== Cytochrome P450 2E1 (CYP2E1) in Sus scrofa [F1SCT4] ==

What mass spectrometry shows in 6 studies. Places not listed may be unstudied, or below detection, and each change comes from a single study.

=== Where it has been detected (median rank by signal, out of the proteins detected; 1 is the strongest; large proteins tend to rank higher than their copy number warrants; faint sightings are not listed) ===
liver | rank 98 of 1500 (1 study)
liver | rank 260 of 3700 (2 studies, 120 to 390)

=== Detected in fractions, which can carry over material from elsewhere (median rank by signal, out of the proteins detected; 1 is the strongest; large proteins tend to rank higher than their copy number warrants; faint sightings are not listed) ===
liver, microsomes | rank 38 of 1600 (1 study)
liver, microsomes | rank 34 of 1000 (2 studies, 6 to 61)

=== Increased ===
liver microsomes of Göttingen minipigs; postnatal day 28 vs adult: 3.1x (n=4)
liver microsomes of Göttingen minipigs; postnatal day 7 vs adult: 2.6x (n=4)

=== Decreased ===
liver microsomes of Göttingen minipigs; gestational day 108 vs adult: 1.7x (n=4)